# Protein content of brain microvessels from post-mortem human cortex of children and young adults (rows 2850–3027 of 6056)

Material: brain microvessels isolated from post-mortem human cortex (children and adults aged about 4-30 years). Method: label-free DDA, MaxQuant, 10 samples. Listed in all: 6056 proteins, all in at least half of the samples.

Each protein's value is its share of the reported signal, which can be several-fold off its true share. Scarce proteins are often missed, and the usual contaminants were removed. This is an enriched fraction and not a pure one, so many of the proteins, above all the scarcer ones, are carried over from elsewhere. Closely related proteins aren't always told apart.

2850. Protein odr-4 homolog (ODR4)  10 ppm, seen in 9 of 10, usual location: membrane
2851. Cell adhesion molecule 4 (CADM4)  10 ppm, usual location: membrane
2852. Cancer-related nucleoside-triphosphatase (NTPCR)  10 ppm
2853. Mothers against decapentaplegic homolog 4 (SMAD4)  10 ppm, usual location: cytoplasm and nucleus
2854. Prothrombin (F2)  10 ppm, seen in 8 of 10, usual location: secreted and extracellular space
2855. WW domain-binding protein 11 (WBP11)  10 ppm, usual location: nucleus and cytoplasm
2856. Clathrin heavy chain 2 (CLTCL1)  10 ppm, usual location: cytoplasmic vesicle membrane and membrane
2857. Long-chain-fatty-acid--CoA ligase 4 (ACSL4)  10 ppm, usual location: mitochondrion and peroxisome
2858. ATP-dependent RNA helicase DHX58 (DHX58)  10 ppm, seen in 8 of 10, usual location: cytoplasm
2859. Phosphatidylinositol 5-phosphate 4-kinase type-2 alpha (PIP4K2A)  10 ppm, usual location: cell membrane and nucleus
2860. 5'-3' exoribonuclease 2 (XRN2)  10 ppm, usual location: nucleus and nucleolus
2861. Death-associated protein kinase 3 (DAPK3)  10 ppm, usual location: nucleus and pml body
2862. CREB-regulated transcription coactivator 3 (CRTC3)  10 ppm, usual location: nucleus and cytoplasm
2863. Apoptotic protease-activating factor 1 (APAF1)  9.9 ppm, seen in 8 of 10, usual location: cytoplasm
2864. Transmembrane protein 201 (TMEM201)  9.9 ppm, usual location: nucleus and cytoplasm
2865. Cytosolic Fe-S cluster assembly factor NUBP2 (NUBP2)  9.9 ppm, usual location: nucleus and cytoplasm
2866. Myelin protein zero-like protein 1 (MPZL1)  9.9 ppm, usual location: membrane
2867. Nuclear cap-binding protein subunit 1 (NCBP1)  9.9 ppm, usual location: nucleus and cytoplasm
2868. Platelet-activating factor acetylhydrolase IB subunit alpha1 (PAFAH1B3)  9.9 ppm, seen in 9 of 10, usual location: cytoplasm
2869. Ras-related protein Rab-27A (RAB27A)  9.9 ppm, usual location: membrane and melanosome
2870. Armadillo repeat-containing X-linked protein 1 (ARMCX1)  9.9 ppm, usual location: mitochondrion
2871. E3 ubiquitin-protein ligase TRIM56 (TRIM56)  9.9 ppm, usual location: cytoplasm
2872. Immunoglobulin heavy constant gamma 2 (IGHG2)  9.9 ppm, usual location: secreted and cell membrane
2873. ADP-ribosylation factor 5 (ARF5)  9.9 ppm, usual location: Golgi and cytoplasm
2874. Receptor-type tyrosine-protein phosphatase delta (PTPRD)  9.9 ppm, usual location: membrane
2875. Intersectin-2 (ITSN2)  9.8 ppm, usual location: cytoplasm
2876. 10 kDa heat shock protein, mitochondrial (HSPE1)  9.8 ppm, seen in 9 of 10, usual location: mitochondrion
2877. 11-beta-hydroxysteroid dehydrogenase 1 (HSD11B1)  9.8 ppm, usual location: endoplasmic reticulum
2878. Small glutamine-rich tetratricopeptide repeat-containing protein beta (SGTB)  9.8 ppm
2879. SWI/SNF-related matrix-associated actin-dependent regulator of chromatin subfamily E member 1 (SMARCE1)  9.8 ppm, usual location: nucleus
2880. CCR4-NOT transcription complex subunit 6-like (CNOT6L/CNOT6)  9.8 ppm, seen in 8 of 10, usual location: cytoplasm and nucleus
2881. Vesicle-associated membrane protein 7 (VAMP7)  9.8 ppm, usual location: cytoplasmic vesicle and secretory vesicle membrane
2882. V-type proton ATPase subunit G 2 (ATP6V1G2)  9.7 ppm, usual location: melanosome and cytoplasmic vesicle
2883. CD2 antigen cytoplasmic tail-binding protein 2 (CD2BP2)  9.7 ppm, usual location: cytoplasm and nucleus
2884. Tyrosine-protein phosphatase non-receptor type 9 (PTPN9)  9.7 ppm, usual location: cytoplasm
2885. Acyl-protein thioesterase 2 (LYPLA2)  9.7 ppm, usual location: cytoplasm
2886. Pleckstrin homology-like domain family B member 2 (PHLDB2)  9.7 ppm, usual location: cytoplasm and cell cortex
2887. Protein transport protein Sec24A (SEC24A)  9.7 ppm, usual location: cytoplasmic vesicle and copii-coated vesicle membrane
2888. Serine/threonine-protein kinase WNK1 (WNK1)  9.7 ppm, usual location: cytoplasm and nucleus
2889. Translin (TSN)  9.7 ppm, usual location: cytoplasm and nucleus
2890. Solute carrier family 66 member 3 (SLC66A3)  9.7 ppm, usual location: membrane
2891. Trans-Golgi network integral membrane protein 2 (TGOLN2)  9.7 ppm, usual location: cell membrane and Golgi
2892. Mitochondrial import inner membrane translocase subunit TIM44 (TIMM44)  9.7 ppm, usual location: mitochondrion
2893. Dynein axonemal heavy chain 5 (DNAH5)  9.6 ppm, seen in 5 of 10, usual location: cytoplasm and cytoskeleton
2894. Zinc finger CCCH-type antiviral protein 1-like (ZC3HAV1L)  9.6 ppm
2895. Secretory carrier-associated membrane protein 5 (SCAMP5)  9.6 ppm, seen in 9 of 10, usual location: cell membrane and Golgi
2896. CCR4-NOT transcription complex subunit 9 (CNOT9)  9.6 ppm, usual location: nucleus and cytoplasm
2897. Trafficking protein particle complex subunit 1 (TRAPPC1)  9.6 ppm, seen in 9 of 10, usual location: Golgi and endoplasmic reticulum
2898. Arf-GAP with coiled-coil, ANK repeat and PH domain-containing protein 2 (ACAP2)  9.6 ppm, usual location: cell membrane and endosome membrane
2899. Peroxisomal acyl-coenzyme A oxidase 1 (ACOX1)  9.6 ppm, usual location: peroxisome
2900. Coiled-coil-helix-coiled-coil-helix domain-containing protein 2 (CHCHD2/CHCHD2P9)  9.6 ppm, usual location: nucleus and mitochondrion
2901. Actin-binding protein WASF3 (WASF3)  9.6 ppm, usual location: cytoplasm and cytoskeleton
2902. Serine/threonine-protein kinase TAO3 (TAOK3)  9.5 ppm, usual location: cytoplasm and cell membrane
2903. GTP:AMP phosphotransferase AK3, mitochondrial (AK3)  9.5 ppm, seen in 8 of 10, usual location: mitochondrion
2904. Splicing factor 45 (RBM17)  9.5 ppm, usual location: nucleus
2905. Rho-associated protein kinase 1 (ROCK1)  9.5 ppm, usual location: cytoplasm and cytoskeleton
2906. Lupus La protein (SSB)  9.5 ppm, usual location: nucleus
2907. Nuclear receptor-binding protein (NRBP1)  9.5 ppm
2908. E3 ubiquitin-protein ligase RING1 (RING1)  9.5 ppm, usual location: nucleus
2909. Polyadenylate-binding protein 2 (PABPN1)  9.5 ppm, seen in 8 of 10, usual location: nucleus and cytoplasm
2910. Protein mono-ADP-ribosyltransferase PARP4 (PARP4)  9.5 ppm, usual location: cytoplasm and nucleus
2911. Remodeling and spacing factor 1 (RSF1)  9.4 ppm, seen in 8 of 10, usual location: nucleus
2912. 6-phosphogluconate dehydrogenase, decarboxylating (PGD)  9.4 ppm, usual location: cytoplasm
2913. Torsin-4A (TOR4A)  9.4 ppm, seen in 9 of 10, usual location: membrane
2914. Glucose-6-phosphatase 3 (G6PC3)  9.4 ppm, seen in 9 of 10, usual location: endoplasmic reticulum
2915. Carnitine O-palmitoyltransferase 2, mitochondrial (CPT2)  9.4 ppm, usual location: mitochondrion
2916. CD99 antigen-like protein 2 (CD99L2)  9.4 ppm, usual location: cell membrane and cell junction
2917. Grancalcin (GCA)  9.4 ppm, usual location: cytoplasm and cytoplasmic granule membrane
2918. Epsin-1 (EPN1)  9.4 ppm, usual location: cytoplasm and cell membrane
2919. DBF4-type zinc finger-containing protein 2 (ZDBF2)  9.4 ppm, seen in 9 of 10
2920. Inositol-trisphosphate 3-kinase A (ITPKA)  9.4 ppm, usual location: cytoplasm and cytoskeleton
2921. Arginine and glutamate-rich protein 1 (ARGLU1)  9.4 ppm, seen in 8 of 10, usual location: nucleus and chromosome
2922. Protein phosphatase 1 regulatory subunit 12B (PPP1R12B)  9.4 ppm, usual location: cytoplasm and cytoskeleton
2923. Netrin receptor UNC5B (UNC5B)  9.4 ppm, seen in 9 of 10, usual location: cell membrane and membrane raft
2924. DBIRD complex subunit ZNF326 (ZNF326)  9.4 ppm, seen in 9 of 10, usual location: nucleus
2925. Mitochondrial import receptor subunit TOM20 homolog (TOMM20)  9.3 ppm, usual location: mitochondrion
2926. Eukaryotic peptide chain release factor GTP-binding subunit ERF3A (GSPT1)  9.3 ppm
2927. Transducin beta-like protein 2 (TBL2)  9.3 ppm
2928. Translation initiation factor eIF2B subunit beta (EIF2B2)  9.3 ppm, seen in 9 of 10, usual location: cytoplasm and cytosol
2929. NADH dehydrogenase [ubiquinone] 1 alpha subcomplex assembly factor 3 (NDUFAF3)  9.3 ppm, usual location: nucleus and mitochondrion
2930. Aladin (AAAS)  9.3 ppm, usual location: nucleus and nuclear pore complex
2931. Plastin-3 (PLS3)  9.3 ppm, usual location: cytoplasm
2932. Glycine--tRNA ligase (GARS1)  9.3 ppm, usual location: cytoplasm and cell projection
2933. Prenylcysteine oxidase 1-like (PCYOX1L)  9.3 ppm, usual location: secreted
2934. Aldo-keto reductase family 1 member C2 (AKR1C2)  9.3 ppm, seen in 8 of 10, usual location: cytoplasm and cytosol
2935. C4b-binding protein beta chain (C4BPB)  9.3 ppm, usual location: secreted
2936. Inositol polyphosphate-5-phosphatase A (INPP5A)  9.3 ppm, usual location: cell membrane and cell projection
2937. Serine protease HTRA2, mitochondrial (HTRA2)  9.2 ppm, usual location: mitochondrion and endoplasmic reticulum
2938. ATP-binding cassette sub-family A member 9 (ABCA9)  9.2 ppm, seen in 9 of 10, usual location: membrane
2939. SUMO-conjugating enzyme UBC9 (UBE2I)  9.2 ppm, usual location: nucleus and cytoplasm
2940. ATP-binding cassette sub-family F member 2 (ABCF2)  9.2 ppm
2941. Cleavage stimulation factor subunit 2 (CSTF2)  9.2 ppm, seen in 9 of 10, usual location: nucleus
2942. Transcription initiation factor IIA subunit 2 (GTF2A2)  9.2 ppm, usual location: nucleus
2943. EH domain-binding protein 1-like protein 1 (EHBP1L1)  9.2 ppm, usual location: endosome
2944. Serine/threonine-protein kinase 3 (STK3)  9.2 ppm, seen in 9 of 10, usual location: cytoplasm and nucleus
2945. Cytoplasmic protein NCK2 (NCK2)  9.2 ppm, usual location: cytoplasm and endoplasmic reticulum
2946. Solute carrier family 22 member 3 (SLC22A3)  9.2 ppm, usual location: cell membrane and apical cell membrane
2947. S-adenosylmethionine synthase isoform type-2 (MAT2A)  9.2 ppm
2948. Cleavage stimulation factor subunit 2 tau variant (CSTF2T)  9.2 ppm, seen in 9 of 10, usual location: nucleus
2949. FHF complex subunit HOOK interacting protein 2A (FHIP2A)  9.2 ppm
2950. Serine/threonine-protein phosphatase 6 regulatory subunit 3 (PPP6R3)  9.2 ppm, usual location: cytoplasm and nucleus
2951. Protein arginine N-methyltransferase 1 (PRMT1)  9.1 ppm, usual location: nucleus and nucleoplasm
2952. Lys-63-specific deubiquitinase BRCC36 (BRCC3)  9.1 ppm, usual location: nucleus and cytoplasm
2953. Protein EFR3 homolog B (EFR3B)  9.1 ppm, seen in 9 of 10, usual location: cell membrane and cytoplasm
2954. RNA cytidine acetyltransferase (NAT10)  9.1 ppm, seen in 9 of 10, usual location: nucleus and nucleolus
2955. Calpain-5 (CAPN5)  9.1 ppm
2956. SAM and SH3 domain-containing protein 1 (SASH1)  9.1 ppm, usual location: cytoplasm
2957. Pumilio homolog 1 (PUM1)  9.1 ppm, usual location: cytoplasm and p-body
2958. Probable cytosolic iron-sulfur protein assembly protein CIAO1 (CIAO1)  9.1 ppm, usual location: cytoplasm
2959. Zinc finger and BTB domain-containing protein 20 (ZBTB20)  9.1 ppm, seen in 9 of 10, usual location: nucleus
2960. Nuclear receptor corepressor 1 (NCOR1)  9.1 ppm, usual location: nucleus
2961. Ubiquitin-like-conjugating enzyme ATG3 (ATG3)  9.1 ppm, usual location: cytoplasm
2962. Receptor-type tyrosine-protein phosphatase C (PTPRC)  9.1 ppm, seen in 9 of 10, usual location: cell membrane and membrane raft
2963. HEAT repeat-containing protein 5B (HEATR5B)  9.1 ppm, usual location: cytoplasm and perinuclear region
2964. Girdin (CCDC88A)  9.1 ppm, seen in 9 of 10, usual location: cell membrane and cytoplasm
2965. Transcriptional repressor CTCF (CTCF)  9.1 ppm, usual location: nucleus and nucleoplasm
2966. Sigma non-opioid intracellular receptor 1 (SIGMAR1)  9.1 ppm, usual location: nucleus and cytoplasmic vesicle
2967. Stress-induced-phosphoprotein 1 (STIP1)  9 ppm, seen in 9 of 10, usual location: cytoplasm and nucleus
2968. Hyccin (HYCC1)  9 ppm, usual location: cytoplasm and cytosol
2969. WD repeat and FYVE domain-containing protein 3 (WDFY3)  9 ppm, usual location: nucleus and cytoplasm
2970. Phosphatidylinositol transfer protein beta isoform (PITPNB)  9 ppm, usual location: Golgi and endoplasmic reticulum
2971. ATP-dependent RNA helicase DDX18 (DDX18)  9 ppm, usual location: nucleus and nucleolus
2972. Diacylglycerol O-acyltransferase 1 (DGAT1)  9 ppm, seen in 9 of 10, usual location: endoplasmic reticulum
2973. MAGUK p55 subfamily member 2 (MPP2)  9 ppm, usual location: cytoplasm and cytoskeleton
2974. Pre-mRNA-splicing factor RBM22 (RBM22)  9 ppm, usual location: nucleus and cytoplasm
2975. Alpha-tubulin N-acetyltransferase 1 (ATAT1)  9 ppm, usual location: cytoplasm and membrane
2976. RAP1 GTPase activating protein (RAP1GAP)  9 ppm
2977. Protein phosphatase 1 regulatory subunit 14A (PPP1R14A)  9 ppm, seen in 8 of 10, usual location: cytoplasm
2978. Aldo-keto reductase family 1 member A1 (AKR1A1)  9 ppm, usual location: cytoplasm and cytosol
2979. Exosome complex exonuclease RRP44 (DIS3)  9 ppm, usual location: cytoplasm and nucleus
2980. Translation initiation factor eIF2B subunit epsilon (EIF2B5)  9 ppm, usual location: cytoplasm and cytosol
2981. Hyaluronidase-2 (HYAL2)  9 ppm, seen in 9 of 10, usual location: cell membrane
2982. Torsin-1A (TOR1A)  9 ppm, usual location: endoplasmic reticulum and nucleus
2983. Dolichyl-phosphate beta-glucosyltransferase (ALG5)  8.9 ppm, usual location: endoplasmic reticulum
2984. Kinesin-like protein KIF3A (KIF3A)  8.9 ppm, usual location: cytoplasm and cytoskeleton
2985. cAMP-dependent protein kinase catalytic subunit alpha (PRKACA)  8.9 ppm, seen in 9 of 10, usual location: cytoplasm and cell membrane
2986. Replication protein A 32 kDa subunit (RPA2)  8.9 ppm, usual location: nucleus and pml body
2987. GPI-anchor transamidase (PIGK)  8.9 ppm, seen in 9 of 10, usual location: endoplasmic reticulum
2988. NF-kappa-B essential modulator (IKBKG)  8.9 ppm, usual location: cytoplasm and nucleus
2989. Membrane-associated guanylate kinase, WW and PDZ domain-containing protein 1 (MAGI1)  8.9 ppm, seen in 9 of 10, usual location: cell junction and tight junction
2990. RasGAP-activating-like protein 1 (RASAL1)  8.8 ppm, seen in 9 of 10
2991. Nectin-1 (NECTIN1)  8.8 ppm, seen in 9 of 10, usual location: cell membrane and cell junction
2992. Torsin-1A-interacting protein 2 (TOR1AIP2)  8.8 ppm, usual location: endoplasmic reticulum and nucleus
2993. Haloacid dehalogenase-like hydrolase domain-containing 5 (HDHD5)  8.8 ppm
2994. FERM domain-containing protein 8 (FRMD8)  8.8 ppm, usual location: cytoplasm and cytosol
2995. Angiopoietin-1 receptor (TEK)  8.8 ppm, usual location: cell membrane and cell junction
2996. Choline/ethanolaminephosphotransferase 1 (CEPT1)  8.8 ppm, seen in 9 of 10, usual location: endoplasmic reticulum and nucleus
2997. Beta-galactosidase (GLB1)  8.8 ppm, usual location: lysosome and cytoplasm
2998. Cytochrome c oxidase subunit 4 isoform 2, mitochondrial (COX4I2)  8.8 ppm, usual location: mitochondrion
2999. COP9 signalosome complex subunit 3 (COPS3)  8.8 ppm, usual location: cytoplasm and nucleus
3000. Ras and Rab interactor 1 (RIN1)  8.8 ppm, seen in 9 of 10, usual location: cytoplasm and membrane
3001. Leucine-rich repeat-containing protein 17 (LRRC17)  8.8 ppm, seen in 9 of 10, usual location: secreted and extracellular space
3002. Centromere/kinetochore protein zw10 homolog (ZW10)  8.8 ppm, usual location: cytoplasm and endoplasmic reticulum
3003. CUGBP Elav-like family member 1 (CELF1)  8.8 ppm, usual location: nucleus and cytoplasm
3004. COP9 signalosome complex subunit 2 (COPS2)  8.8 ppm, usual location: cytoplasm and nucleus
3005. Protein mono-ADP-ribosyltransferase PARP12 (PARP12)  8.7 ppm, usual location: nucleus and Golgi
3006. Nucleoporin SEH1 (SEH1L)  8.7 ppm, usual location: chromosome and centromere
3007. GA-binding protein alpha chain (GABPA)  8.7 ppm, usual location: nucleus
3008. PDZ domain-containing protein 11 (PDZD11)  8.7 ppm, seen in 6 of 10, usual location: secreted and cytoplasm
3009. Carbonyl reductase [NADPH] 3 (CBR3)  8.7 ppm, seen in 8 of 10, usual location: cytoplasm
3010. Apoptosis inhibitor 5 (API5)  8.7 ppm, usual location: nucleus and cytoplasm
3011. Inhibitor of nuclear factor kappa-B kinase-interacting protein (IKBIP)  8.7 ppm, seen in 9 of 10, usual location: endoplasmic reticulum
3012. 1-phosphatidylinositol 4,5-bisphosphate phosphodiesterase delta-3 (PLCD3)  8.7 ppm, seen in 8 of 10, usual location: membrane and cytoplasm
3013. General transcription factor 3C polypeptide 1 (GTF3C1)  8.7 ppm, seen in 9 of 10, usual location: nucleus
3014. Iron-sulfur cluster assembly factor IBA57, mitochondrial (IBA57)  8.7 ppm, usual location: mitochondrion
3015. Cell division cycle protein 16 homolog (CDC16)  8.7 ppm, usual location: cytoplasm and cytoskeleton
3016. E3 ubiquitin-protein ligase CHIP (STUB1)  8.7 ppm, usual location: cytoplasm and nucleus
3017. NAD-dependent malic enzyme, mitochondrial (ME2)  8.6 ppm, usual location: mitochondrion
3018. Zinc finger ZZ-type and EF-hand domain-containing protein 1 (ZZEF1)  8.6 ppm
3019. Dapper homolog 3 (DACT3)  8.6 ppm
3020. Epsilon-sarcoglycan (SGCE)  8.6 ppm, seen in 9 of 10, usual location: cell membrane and sarcolemma
3021. Protein Red (IK)  8.6 ppm, seen in 9 of 10, usual location: nucleus and nucleoplasm
3022. FERM domain-containing protein 3 (FRMD3)  8.6 ppm, usual location: membrane
3023. Transcriptional regulator ERG (ERG)  8.6 ppm, usual location: nucleus and cytoplasm
3024. Transmembrane protein 222 (TMEM222)  8.6 ppm, usual location: membrane and cell projection
3025. Fermitin family homolog 3 (FERMT3)  8.6 ppm, seen in 9 of 10, usual location: cell projection and podosome
3026. Cytosolic purine 5'-nucleotidase (NT5C2)  8.6 ppm, usual location: cytoplasm and cytosol
3027. 4-trimethylaminobutyraldehyde dehydrogenase (ALDH9A1)  8.5 ppm, seen in 7 of 10, usual location: cytoplasm and cytosol